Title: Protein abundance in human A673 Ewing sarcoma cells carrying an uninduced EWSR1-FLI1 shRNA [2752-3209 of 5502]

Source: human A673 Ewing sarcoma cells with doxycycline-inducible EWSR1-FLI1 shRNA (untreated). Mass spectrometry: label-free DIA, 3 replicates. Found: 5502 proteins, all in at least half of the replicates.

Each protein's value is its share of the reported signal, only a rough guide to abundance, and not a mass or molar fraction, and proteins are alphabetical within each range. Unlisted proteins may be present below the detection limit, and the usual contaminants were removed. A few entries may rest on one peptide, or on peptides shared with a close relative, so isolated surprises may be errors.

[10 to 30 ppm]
AAMP
AAR2
AATF
ACADM
ACOX1
ACP2
ACSL4
ACSS2
ADAM10
ADAM9
ADISSP
ADPGK
AFAP1
AFG2B
AGFG1
ALDH1B1
ALDH5A1
ALG2
ALG9
ANAPC1
ANPEP
AP3M1
APIP
APOO
APP
APPL1
ARFGAP3
ARID2
ARIH2
ARL8A
ARMC10
ARPP19
ASAP1
ATF7IP
ATG16L1
ATP4A
ATP6AP1
B3GAT3
BCAS2
BCL2L12
BICD2
BLM
BPI
BRD2
BRI3BP
BTAF1
CAMK1D
CASC3
CASP8
CAST
CAV2
CBX8
CC2D1B
CCDC9
CCN1
CCN2
CCND1
CD248
CD276
CD2AP
CDC123
CDC27
CDK4
CDKN2AIP
CDS2
CENPF
CEP152
CEP350
CGGBP1
CGN
CHAF1B
CHAMP1
CHD1L
CHD8
CHMP1A
CHMP1B
CHMP2A
CHMP3
CHMP7
CIP2A
CLCC1
CLINT1
CLPTM1L
CLTCL1
CMAS
CMSS1
CNOT10
CNOT9
COMMD9
COPS7A
CRYBG3
CRYZL1
CSRP3
CTDSPL2
CTSL
CUL4A
CWC25
CWC27
CYB5A
CYTH2
DAPK1
DCAF1
DCAF7
DCUN1D1
DDX28
DDX49
DHX40
DHX57
DICER1
DIS3L2
DPAGT1
DR1
DTD1
DUS3L
DYNLT3
ECD
ECSIT
EED
EEFSEC
EFHD2
EHMT1
EI24
EIF2AK4
ELMOD2
ELOB
ELOVL5
EMC2
EMG1
EMILIN1
EML1
ENDOG
ENSA
EPS8
ERBIN
ERI1
ERI3
ESF1
EXOC5
EXOSC1
EXOSC5
FADD
FAHD1
FAM171A2
FAM20B
FAM50A
FANCI
FASTKD2
FKBP1A
FMNL3
FRYL
GABPA
GAK
GALNT7
GBE1
GCC2
GCFC2
GDPD5
GGA2
GGCX
GID8
GLA
GLMN
GMDS
GMPPA
GNAQ
GNB4
GNG12
GNL2
GNPDA2
GOLPH3
GPHN
GRIPAP1
GRK2
GSDMD
GSPT2
GTF2E1
GTF3C2
GTSE1
H1-0
H6PD
HAS1
HDHD5
HEATR6
HELLS
HEXIM1
HIKESHI
HMGA1
HOMER3
HSD17B2
HSPA13
IAH1
IFT88
IGBP1
IGSF8
INCENP
IPO13
IRAK4
IRF6
IRS2
ITGA5
ITM2A
IWS1
JPT2
KAT7
KEAP1
KHDRBS3
KIF15
KIF1A
KIF21A
KIF3A
KIRREL1
KMT2C
L3HYPDH
LLGL1
LMTK2
LPCAT1
LTV1
LYRM7
MACROD1
MAN1A2
MAN1B1
MAP2K4
MAP3K20
MAPK8IP3
MARCHF5
MBOAT2
MED23
METTL13
METTL16
MFN2
MIPEP
MLF2
MON2
MORF4L1
MPDZ
MRPL14
MRPL21
MRPL22
MRPL28
MRPL41
MRPL47
MRPL48
MRPL9
MRPS11
MRPS30
MRPS31
MRPS35
MRRF
MSTO1
MT-ATP6
MXRA7
MYL1
MYO5C
NAGA
NBAS
NCAPG2
NCSTN
NDRG3
NDUFA11
NDUFA7
NDUFB6
NDUFS8
NECAP2
NEDD1
NGDN
NHERF1
NIN
NKRF
NOB1
NOL10
NOL9
NPAT
NPM3
NRCAM
NSA2
NSMCE3
NUBP2
NUCB2
NUP210
OPTN
OSBP2
OSBPL11
OXCT1
PAPSS2
PARP4
PAXBP1
PBDC1
PCDH7
PCID2
PCIF1
PCNP
PDCD5
PDE12
PDP1
PECAM1
PFDN4
PHF14
PHLDB1
PI4K2A
PIGK
PIGU
PIK3C2A
PIK3R4
PIR
PLEKHG3
PLP2
PLXNA4
PMM2
PNO1
PNPLA6
POLE3
POLR1E
POLR2G
POLRMT
PON2
PPAT
PPIH
PPP2R5C
PRIM1
PRMT3
PRPSAP1
PRRC1
PRTFDC1
PSMD9
PSMG1
PTPN14
PUM2
PYGM
RAB11A
RAB8A
RABEP2
RABGGTB
RALBP1
RAP1B
RAP1GAP
RAP2B
RAPGEF6
RB1
RBBP6
RCL1
RELCH
REPS1
RHEB
RHOB
RHOC
RING1
RIOK2
RMDN1
RNF123
RPP38
RPRD1A
RPS6KA3
RRAS2
RRP9
RSRC2
RTCA
SBF1
SCPEP1
SEC62
SENP3
SERPINB9
SERPINE1
SGPL1
SH3GLB2
SHPK
SIRPA
SLC25A12
SLC25A17
SLC30A1
SLC35B2
SLC4A1AP
SMAP2
SMARCD2
SMC5
SMNDC1
SMYD5
SPCS1
SPEN
SPIN1
SPR
SPRYD4
SPTBN5
SREK1
SRR
STAM
STAU2
STIM1
STRN3
STX5
SYNJ2
SYNPO
SYNPR
TAB1
TAF15
TAF5
TBC1D4
TBC1D5
TBCA
TCF20
TELO2
TEX2
TFB2M
TFCP2
TGFB1
THOC5
THY1
TM9SF1
TMED7
TMEM214
TMT1A
TOE1
TOP3B
TPMT
TRAPPC1
TRIM2
TRIM33
TRMT1
TRMT2B
TRRAP
TSPAN13
TST
TTC27
TUBGCP2
TXLNG
TXNL4A
TXNRD2
UBE2C
UBE2D3
UBE2R2
UBE3C
UBQLN2
UIMC1
UQCR10
USP48
UTP14A
VASN
VCAN
VCPIP1
VHL
VIL1
VMA21
VMP1
VPS11
VPS18
VPS33B
VPS45
VPS51
WDR33
YPEL5
YTHDC1
YTHDC2
YY1
ZC3H7B
ZCCHC3
ZFP91
ZMYM3
ZNF185
ZNHIT2